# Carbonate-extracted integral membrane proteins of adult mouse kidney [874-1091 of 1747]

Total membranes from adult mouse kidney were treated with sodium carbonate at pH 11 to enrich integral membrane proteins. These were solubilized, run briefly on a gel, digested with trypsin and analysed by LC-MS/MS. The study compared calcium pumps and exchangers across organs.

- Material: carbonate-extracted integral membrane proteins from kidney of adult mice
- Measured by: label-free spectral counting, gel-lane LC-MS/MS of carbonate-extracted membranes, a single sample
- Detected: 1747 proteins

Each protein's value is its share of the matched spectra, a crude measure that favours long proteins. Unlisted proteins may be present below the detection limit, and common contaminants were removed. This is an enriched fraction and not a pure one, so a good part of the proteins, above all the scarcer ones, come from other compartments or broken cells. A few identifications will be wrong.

rank,gene,protein_id,name,share (%),usual_location
874,Dlg1,Q811D0,Disks large homolog 1,0.028,cell membrane and basolateral cell membrane
875,Slc16a10,Q3U9N9,Monocarboxylate transporter 10,0.028,cell membrane and basolateral cell membrane
876,Cask,O70589,Peripheral plasma membrane protein CASK,0.028,nucleus and cytoplasm
877,Lrrc1,Q80VQ1,Leucine-rich repeat-containing protein 1,0.028,cytoplasm and membrane
878,Tmem175,Q9CXY1,Endosomal/lysosomal proton channel TMEM175,0.028,endosome membrane and lysosome
879,Lpgat1,Q91YX5,Acyl-CoA:lysophosphatidylglycerol acyltransferase 1,0.028,endoplasmic reticulum
880,Tmem126a,Q9D8Y1,Transmembrane protein 126A,0.028,mitochondrion
881,Tuba4a,P68368,Tubulin alpha-4A chain,0.028,cytoplasm and cytoskeleton
882,Sod1,P08228,Superoxide dismutase [Cu-Zn],0.028,cytoplasm and nucleus
883,Nid1,P10493,Nidogen-1,0.028,secreted and extracellular space
884,Nherf2,Q9JHL1,Na(+)/H(+) exchange regulatory cofactor NHE-RF2,0.028,endomembrane system and nucleus
885,Ptprd,Q64487,Receptor-type tyrosine-protein phosphatase delta,0.028,membrane
886,Scamp2,Q9ERN0,Secretory carrier-associated membrane protein 2,0.028,Golgi and recycling endosome membrane
887,Fam20b,Q8VCS3,Glycosaminoglycan xylosylkinase,0.028,Golgi
888,Reep5,Q60870,Receptor expression-enhancing protein 5,0.028,endoplasmic reticulum and sarcoplasmic reticulum membrane
889,Tomm22,Q9CPQ3,Mitochondrial import receptor subunit TOM22 homolog,0.028,mitochondrion
890,Mgat3,Q10470,"Beta-1,4-mannosyl-glycoprotein 4-beta-N-acetylglucosaminyltransferase",0.028,Golgi
891,Gsn,P13020,Gelsolin,0.028,cytoplasm and cytoskeleton
892,Tex264,E9Q137,Testis-expressed protein 264 homolog,0.028,endoplasmic reticulum and cytoplasmic vesicle
893,Dnaja3,Q99M87,"DnaJ homolog subfamily A member 3, mitochondrial",0.028,mitochondrion and cytoplasm
894,Pdhb,Q9D051,"Pyruvate dehydrogenase E1 component subunit beta, mitochondrial",0.028,mitochondrion
895,Cp,Q61147,Ceruloplasmin,0.028,secreted
896,Sgpp1,Q9JI99,Sphingosine-1-phosphate phosphatase 1,0.028,endoplasmic reticulum and cell membrane
897,Slc25a16,Q8C0K5,Solute carrier family 25 member 16,0.028,mitochondrion
898,Galnt2,Q6PB93,Polypeptide N-acetylgalactosaminyltransferase 2,0.028,Golgi and secreted
899,Nme3,Q9WV85,Nucleoside diphosphate kinase 3,0.028,mitochondrion and cytoplasm
900,Pgrmc2,Q80UU9,Membrane-associated progesterone receptor component 2,0.028,membrane and nucleus
901,Dnajc5,P60904,DnaJ homolog subfamily C member 5,0.028,cytoplasm and cytosol
902,Slc29a3,Q99P65,Equilibrative nucleoside transporter 3,0.028,lysosome and late endosome membrane
903,Ncstn,P57716,Nicastrin,0.028,membrane and cytoplasmic vesicle membrane
904,Erp29,P57759,Endoplasmic reticulum resident protein 29,0.028,endoplasmic reticulum and melanosome
905,Pon2,Q62086,Serum paraoxonase/arylesterase 2,0.028,membrane
906,Decr1,Q9CQ62,"2,4-dienoyl-CoA reductase [(3E)-enoyl-CoA-producing], mitochondrial",0.028,mitochondrion
907,Bcap29,Q61334,B-cell receptor-associated protein 29,0.028,endoplasmic reticulum
908,Ogfod3,Q9D136,2-oxoglutarate and iron-dependent oxygenase domain-containing protein 3,0.028,membrane
909,Sdhd,Q9CXV1,"Succinate dehydrogenase [ubiquinone] cytochrome b small subunit, mitochondrial",0.028,mitochondrion
910,Sult1d1,Q3UZZ6,Sulfotransferase 1 family member D1,0.028,cytoplasm
911,Rp2,Q9EPK2,Protein XRP2,0.028,cell membrane and cell projection
912,Slc22a7,Q91WU2,Solute carrier family 22 member 7,0.028,basolateral cell membrane and apical cell membrane
913,Timm23,Q9WTQ8,Mitochondrial import inner membrane translocase subunit Tim23,0.028,mitochondrion
914,Gpx3,P46412,Glutathione peroxidase 3,0.028,secreted
915,Ilk,O55222,Scaffold protein ILK,0.028,cell junction and focal adhesion
916,Lrrc8a,Q80WG5,Volume-regulated anion channel subunit LRRC8A,0.028,cell membrane and lysosome
917,Chmp4b,Q9D8B3,Charged multivesicular body protein 4b,0.028,cytoplasm and cytosol
918,Mccc2,Q3ULD5,"Methylcrotonoyl-CoA carboxylase beta chain, mitochondrial",0.028,mitochondrion
919,Slc30a1,Q60738,Proton-coupled zinc antiporter SLC30A1,0.028,cell membrane and basolateral cell membrane
920,Aldh9a1,Q9JLJ2,4-trimethylaminobutyraldehyde dehydrogenase,0.028,cytoplasm and cytosol
921,Ugt8,Q64676,2-hydroxyacylsphingosine 1-beta-galactosyltransferase,0.028,membrane and endoplasmic reticulum
922,Cyp20a1,Q8BKE6,Cytochrome P450 20A1,0.028,membrane
923,Mboat7,Q8CHK3,Membrane-bound acylglycerophosphatidylinositol O-acyltransferase MBOAT7,0.028,endoplasmic reticulum
924,Cd81,P35762,CD81 antigen,0.028,cell membrane and basolateral cell membrane
925,Pigt,Q8BXQ2,GPI-anchor transamidase component PIGT,0.028,endoplasmic reticulum
926,Ndufb3,Q9CQZ6,NADH dehydrogenase [ubiquinone] 1 beta subcomplex subunit 3,0.028,mitochondrion
927,Rhog,P84096,Rho-related GTP-binding protein RhoG,0.028,cell membrane
928,H2-K1,P01901,"H-2 class I histocompatibility antigen, K-B alpha chain",0.028,membrane
929,Cox7c,P17665,"Cytochrome c oxidase subunit 7C, mitochondrial",0.028,mitochondrion
930,Slc25a46,Q9CQS4,Mitochondrial outer membrane protein SLC25A46,0.028,mitochondrion
931,Abat,P61922,"4-aminobutyrate aminotransferase, mitochondrial",0.028,mitochondrion
932,Gpaa1,Q9WTK3,GPI-anchor transamidase component GPAA1,0.028,endoplasmic reticulum
933,Rpl9,P51410,Large ribosomal subunit protein uL6,0.028,cytoplasm
934,Pex11a,Q9Z211,Peroxisomal membrane protein 11A,0.028,peroxisome
935,Tpcn1,Q9EQJ0,Two pore calcium channel protein 1,0.028,lysosome and endosome membrane
936,Pacsin2,Q9WVE8,Protein kinase C and casein kinase substrate in neurons protein 2,0.028,cytoplasm and cytoskeleton
937,Ptprj,Q64455,Receptor-type tyrosine-protein phosphatase eta,0.028,cell membrane and cell projection
938,Fcgrt,Q61559,IgG receptor FcRn large subunit p51,0.028,cell membrane and endosome membrane
939,Bpnt1,Q9Z0S1,"3'(2'),5'-bisphosphate nucleotidase 1",0.028,
940,Myorg,Q69ZQ1,Myogenesis-regulating glycosidase,0.028,nucleus and endoplasmic reticulum
941,Lcp1,Q61233,Plastin-2,0.028,cytoplasm and cytoskeleton
942,Arf6,P62331,ADP-ribosylation factor 6,0.028,cytoplasm and cytosol
943,Rras,P10833,Ras-related protein R-Ras,0.028,cell membrane
944,Amacr,O09174,Alpha-methylacyl-CoA racemase,0.028,peroxisome and mitochondrion
945,Exoc3l2,D3YUP5,Exocyst complex component 3-like 2,0.028,
946,Podxl,Q9R0M4,Podocalyxin,0.028,apical cell membrane and cell projection
947,Cfl1,P18760,Cofilin-1,0.028,nucleus and cytoplasm
948,Slc35a3,Q8R1T4,UDP-N-acetylglucosamine transporter,0.028,Golgi
949,Emc3,Q99KI3,ER membrane protein complex subunit 3,0.028,endoplasmic reticulum
950,Tcn2,O88968,Transcobalamin-2,0.028,secreted
951,Tmem143,Q8VD26,Transmembrane protein 143,0.028,membrane
952,Slc35d1,A2AKQ0,Nucleotide sugar transporter SLC35D1,0.028,endoplasmic reticulum
953,Acsm3,Q3UNX5,"Acyl-coenzyme A synthetase ACSM3, mitochondrial",0.028,mitochondrion
954,Cyp2a5,P20852,Cytochrome P450 2A5,0.025,endoplasmic reticulum and microsome membrane
955,Tcp1,P11983,T-complex protein 1 subunit alpha,0.025,cytoplasm and cytosol
956,Ap2m1,P84091,AP-2 complex subunit mu,0.025,cell membrane and membrane
957,Atp1b3,P97370,Sodium/potassium-transporting ATPase subunit beta-3,0.025,apical cell membrane and basolateral cell membrane
958,Rpl24,Q8BP67,Large ribosomal subunit protein eL24,0.025,cytoplasm
959,Ehd3,Q9QXY6,EH domain-containing protein 3,0.025,recycling endosome membrane and cell membrane
960,Tmx3,Q8BXZ1,Protein disulfide-isomerase TMX3,0.025,endoplasmic reticulum
961,Pck1,Q9Z2V4,"Phosphoenolpyruvate carboxykinase, cytosolic [GTP]",0.025,cytoplasm and cytosol
962,Lamtor1,Q9CQ22,Ragulator complex protein LAMTOR1,0.025,lysosome and late endosome membrane
963,Rmdn1,Q9DCV4,Regulator of microtubule dynamics protein 1,0.025,cytoplasm and cytoskeleton
964,Hgd,O09173,"Homogentisate 1,2-dioxygenase",0.025,
965,Klk1,P15947,Kallikrein-1,0.025,
966,Sardh,Q99LB7,"Sarcosine dehydrogenase, mitochondrial",0.025,mitochondrion
967,Rras2,P62071,Ras-related protein R-Ras2,0.025,cell membrane and Golgi
968,Inpp5a,Q7TNC9,Inositol polyphosphate-5-phosphatase A,0.025,cell membrane and cell projection
969,H2-D1,P01899,"H-2 class I histocompatibility antigen, D-B alpha chain",0.025,membrane
970,Cisd2,Q9CQB5,CDGSH iron-sulfur domain-containing protein 2,0.025,endoplasmic reticulum and mitochondrion
971,Abcc6,Q9R1S7,ATP-binding cassette sub-family C member 6,0.025,basolateral cell membrane and basal cell membrane
972,Lmbrd2,Q8C561,G-protein coupled receptor-associated protein LMBRD2,0.025,cell membrane
973,Rab5a,Q9CQD1,Ras-related protein Rab-5A,0.025,cell membrane and early endosome membrane
974,Sec11a,Q9R0P6,Signal peptidase complex catalytic subunit SEC11A,0.025,endoplasmic reticulum
975,Vamp8,O70404,Vesicle-associated membrane protein 8,0.025,lysosome and late endosome membrane
976,Emc7,Q9EP72,Endoplasmic reticulum membrane protein complex subunit 7,0.025,endoplasmic reticulum
977,Amfr,Q9R049,E3 ubiquitin-protein ligase AMFR,0.025,endoplasmic reticulum
978,Egfr,Q01279,Epidermal growth factor receptor,0.025,cell membrane and endoplasmic reticulum
979,Erap1,Q9EQH2,Endoplasmic reticulum aminopeptidase 1,0.025,endoplasmic reticulum
980,Tmem120a,Q8C1E7,Transmembrane protein 120A,0.025,cell membrane and nucleus
981,Cct8,P42932,T-complex protein 1 subunit theta,0.025,cytoplasm and cytoskeleton
982,Ugt2b34,Q8K154,UDP-glucuronosyltransferase,0.025,
983,Dhrs4,Q99LB2,Dehydrogenase/reductase SDR family member 4,0.025,peroxisome
984,Sema4d,O09126,Semaphorin-4D,0.025,cell membrane
985,Akr7a2,Q8CG76,Aflatoxin B1 aldehyde reductase member 2,0.025,mitochondrion and Golgi
986,Clcn7,O70496,H(+)/Cl(-) exchange transporter 7,0.025,lysosome
987,Pex3,Q9QXY9,Peroxisomal biogenesis factor 3,0.025,peroxisome
988,Timm29,Q8BGX2,Mitochondrial import inner membrane translocase subunit Tim29,0.025,mitochondrion
989,Cct6a,P80317,T-complex protein 1 subunit zeta,0.025,cytoplasm
990,Cryz,P47199,Quinone oxidoreductase,0.025,cytoplasm
991,Lrpprc,Q6PB66,"Leucine-rich PPR motif-containing protein, mitochondrial",0.025,mitochondrion and nucleus
992,Mrs2,Q5NCE8,"Magnesium transporter MRS2 homolog, mitochondrial",0.025,mitochondrion
993,Golgb1,B2RWW2,Golgb1 protein,0.025,
994,Acbd5,Q5XG73,Acyl-CoA-binding domain-containing protein 5,0.025,peroxisome
995,Marchf5,Q3KNM2,E3 ubiquitin-protein ligase MARCHF5,0.025,mitochondrion and endoplasmic reticulum
996,Stom,P54116,Stomatin,0.025,cell membrane and cytoplasm
997,Sco1,Q5SUC9,"Protein SCO1 homolog, mitochondrial",0.025,mitochondrion
998,Myo18a,Q9JMH9,Unconventional myosin-XVIIIa,0.025,Golgi and cytoplasm
999,Actn3,O88990,Alpha-actinin-3,0.025,
1000,Acads,Q07417,"Short-chain specific acyl-CoA dehydrogenase, mitochondrial",0.025,mitochondrion
1001,Pxmp2,P42925,Peroxisomal membrane protein 2,0.025,peroxisome
1002,Stx4,P70452,Syntaxin-4,0.025,cell membrane and cell projection
1003,Slc25a17,O70579,Peroxisomal membrane protein PMP34,0.025,cytoplasm and peroxisome
1004,Sdf2,Q9DCT5,Stromal cell-derived factor 2,0.025,secreted
1005,Dnaja2,Q9QYJ0,DnaJ homolog subfamily A member 2,0.025,membrane
1006,Gfer,P56213,FAD-linked sulfhydryl oxidase ALR,0.025,mitochondrion
1007,Stx12,Q9ER00,Syntaxin-12,0.025,endosome membrane and Golgi
1008,Slc17a5,Q8BN82,Sialin,0.025,basolateral cell membrane and cytoplasmic vesicle
1009,Ndufaf2,Q59J78,NADH dehydrogenase [ubiquinone] 1 alpha subcomplex assembly factor 2,0.025,mitochondrion
1010,Ptprf,A2A8L5,Receptor-type tyrosine-protein phosphatase F,0.025,membrane
1011,Cox20,Q9D7J4,"Cytochrome c oxidase assembly protein COX20, mitochondrial",0.025,mitochondrion
1012,Slc26a4,Q9R155,Pendrin,0.025,apical cell membrane and cell membrane
1013,Ech1,O35459,"Delta(3,5)-Delta(2,4)-dienoyl-CoA isomerase, mitochondrial",0.025,mitochondrion and peroxisome
1014,Pi4ka,E9Q3L2,Phosphatidylinositol 4-kinase alpha,0.025,cytoplasm and cell membrane
1015,Opa3,Q505D7,Optic atrophy 3 protein homolog,0.025,mitochondrion
1016,Atp5mk,Q78IK2,"ATP synthase F(0) complex subunit k, mitochondrial",0.025,mitochondrion
1017,Ndufab1,Q9CR21,"Acyl carrier protein, mitochondrial",0.025,mitochondrion
1018,Tmtc3,Q8BRH0,Protein O-mannosyl-transferase TMTC3,0.025,membrane and endoplasmic reticulum
1019,Csrp1,P97315,Cysteine and glycine-rich protein 1,0.025,nucleus
1020,Cdipt,Q8VDP6,CDP-diacylglycerol--inositol 3-phosphatidyltransferase,0.025,endoplasmic reticulum and cell membrane
1021,H3-3a,P84244,Histone H3.3,0.025,nucleus and chromosome
1022,Timm13,P62075,Mitochondrial import inner membrane translocase subunit Tim13,0.025,mitochondrion
1023,Dgat1,Q9Z2A7,Diacylglycerol O-acyltransferase 1,0.025,endoplasmic reticulum
1024,Tagln2,Q9WVA4,Transgelin-2,0.025,
1025,Trap1,Q9CQN1,"Heat shock protein 75 kDa, mitochondrial",0.025,mitochondrion
1026,P10404,P10404,MLV-related proviral Env polyprotein,0.025,virion membrane and cell membrane
1027,Slc12a9,Q99MR3,Solute carrier family 12 member 9,0.025,cell membrane and lysosome
1028,Hras,Q61411,GTPase HRas,0.025,cell membrane and Golgi
1029,Icam1,P13597,Intercellular adhesion molecule 1,0.025,membrane
1030,Tmem106b,Q80X71,Transmembrane protein 106B,0.025,late endosome membrane and lysosome
1031,Lonp1,Q8CGK3,"Lon protease homolog, mitochondrial",0.022,mitochondrion
1032,Grhpr,Q91Z53,Glyoxylate reductase/hydroxypyruvate reductase,0.022,
1033,Stx18,Q8VDS8,Syntaxin-18,0.022,endoplasmic reticulum and Golgi
1034,Bpnt2,Q80V26,"Golgi-resident adenosine 3',5'-bisphosphate 3'-phosphatase",0.022,Golgi
1035,Iars2,Q8BIJ6,"Isoleucine--tRNA ligase, mitochondrial",0.022,mitochondrion
1036,Ywhae,P62259,14-3-3 protein epsilon,0.022,nucleus and cytoplasm
1037,Sypl1,O09117,Synaptophysin-like protein 1,0.022,cytoplasmic vesicle membrane and melanosome
1038,Micos10,Q7TNS2,MICOS complex subunit Mic10,0.022,mitochondrion
1039,Ptgs1,P22437,Prostaglandin G/H synthase 1,0.022,microsome membrane and endoplasmic reticulum
1040,Eno3,P21550,Beta-enolase,0.022,cytoplasm
1041,Tmem109,Q3UBX0,Voltage-gated monoatomic cation channel TMEM109,0.022,nucleus and endoplasmic reticulum
1042,Slc2a1,P17809,"Solute carrier family 2, facilitated glucose transporter member 1",0.022,cell membrane and photoreceptor inner segment
1043,Rdh11,Q9QYF1,Retinol dehydrogenase 11,0.022,endoplasmic reticulum
1044,Rps4x,P62702,Small ribosomal subunit protein eS4,0.022,cytoplasm and nucleus
1045,Rpl27,P61358,Large ribosomal subunit protein eL27,0.022,cytoplasm and cytosol
1046,Tgm2,P21981,Protein-glutamine gamma-glutamyltransferase 2,0.022,cytoplasm and cytosol
1047,Pzp,Q61838,Pregnancy zone protein,0.022,secreted
1048,Derl1,Q99J56,Derlin-1,0.022,endoplasmic reticulum
1049,Tomm20,Q9DCC8,Mitochondrial import receptor subunit TOM20 homolog,0.022,mitochondrion
1050,Agpat1,O35083,1-acyl-sn-glycerol-3-phosphate acyltransferase alpha,0.022,endoplasmic reticulum
1051,Slc25a23,Q6GQS1,Mitochondrial adenyl nucleotide antiporter SLC25A23,0.022,mitochondrion
1052,Atp5f1d,Q9D3D9,"ATP synthase F(1) complex subunit delta, mitochondrial",0.022,mitochondrion
1053,Slc13a2,Q9ES88,Solute carrier family 13 member 2,0.022,apical cell membrane
1054,Tmem43,Q9DBS1,Transmembrane protein 43,0.022,endoplasmic reticulum and nucleus
1055,Micu1,Q8VCX5,"Calcium uptake protein 1, mitochondrial",0.022,mitochondrion
1056,Asah1,Q9WV54,Acid ceramidase,0.022,lysosome and secreted
1057,Rtn3,Q9ES97,Reticulon-3,0.022,endoplasmic reticulum and Golgi
1058,Cand1,Q6ZQ38,Cullin-associated NEDD8-dissociated protein 1,0.022,cytoplasm and nucleus
1059,Slc25a24,Q8BMD8,Mitochondrial adenyl nucleotide antiporter SLC25A24,0.022,mitochondrion
1060,Ralb,Q9JIW9,Ras-related protein Ral-B,0.022,cell membrane and midbody
1061,Rab22a,P35285,Ras-related protein Rab-22A,0.022,endosome membrane and cell membrane
1062,Atp6v0a2,P15920,V-type proton ATPase 116 kDa subunit a 2,0.022,cell membrane and endosome membrane
1063,Kif5b,Q61768,Kinesin-1 heavy chain,0.022,cytoplasm and cytoskeleton
1064,Atp11b,Q6DFW5,Phospholipid-transporting ATPase IF,0.022,recycling endosome membrane and early endosome
1065,Mospd2,Q9CWP6,Motile sperm domain-containing protein 2,0.022,endoplasmic reticulum
1066,Xylb,Q3TNA1,Xylulose kinase,0.022,
1067,Fut9,O88819,4-galactosyl-N-acetylglucosaminide 3-alpha-L-fucosyltransferase 9,0.022,Golgi
1068,Slc17a1,Q61983,Sodium-dependent phosphate transport protein 1,0.022,apical cell membrane
1069,Ahcyl2,Q68FL4,Putative adenosylhomocysteinase 3,0.022,cytoplasm and microsome
1070,Uba1,Q02053,Ubiquitin-like modifier-activating enzyme 1,0.022,cytoplasm and mitochondrion
1071,Erbin,Q80TH2,Erbin,0.022,cell junction and hemidesmosome
1072,Cers6,Q8C172,Ceramide synthase 6,0.022,endoplasmic reticulum
1073,Csnk1g3,Q8C4X2,Casein kinase I isoform gamma-3,0.022,cytoplasm
1074,Ndufv3,Q8BK30,"NADH dehydrogenase [ubiquinone] flavoprotein 3, mitochondrial",0.022,mitochondrion
1075,Lyz2,P08905,Lysozyme C-2,0.022,secreted
1076,Copa,Q8CIE6,Coatomer subunit alpha,0.022,cytoplasm and Golgi
1077,Kcnj10,Q9JM63,ATP-sensitive inward rectifier potassium channel 10,0.022,membrane and basolateral cell membrane
1078,Lasp1,Q61792,LIM and SH3 domain protein 1,0.022,cytoplasm and cell cortex
1079,Srpra,Q9DBG7,Signal recognition particle receptor subunit alpha,0.022,endoplasmic reticulum
1080,Hsd17b7,O88736,3-keto-steroid reductase/17-beta-hydroxysteroid dehydrogenase 7,0.022,endoplasmic reticulum
1081,Ddx3x,Q62167,ATP-dependent RNA helicase DDX3X,0.022,cell membrane and nucleus
1082,Lamtor3,O88653,Ragulator complex protein LAMTOR3,0.022,late endosome membrane
1083,Txndc5,Q91W90,Thioredoxin domain-containing protein 5,0.022,endoplasmic reticulum
1084,Alg5,Q9DB25,Dolichyl-phosphate beta-glucosyltransferase,0.022,endoplasmic reticulum
1085,Gde1,Q9JL56,Glycerophosphodiester phosphodiesterase 1,0.022,cell membrane and cytoplasmic vesicle membrane
1086,Calb1,P12658,Calbindin,0.022,
1087,Tgoln1,Q62313,Trans-Golgi network integral membrane protein 1,0.022,cell membrane and Golgi
1088,Rpl8,P62918,Large ribosomal subunit protein uL2,0.022,cytoplasm
1089,Rpl5,P47962,Large ribosomal subunit protein uL18,0.022,cytoplasm and nucleus
1090,Rps2,P25444,Small ribosomal subunit protein uS5,0.022,cytoplasm and nucleus
1091,Psap,Q61207,Prosaposin,0.022,secreted and lysosome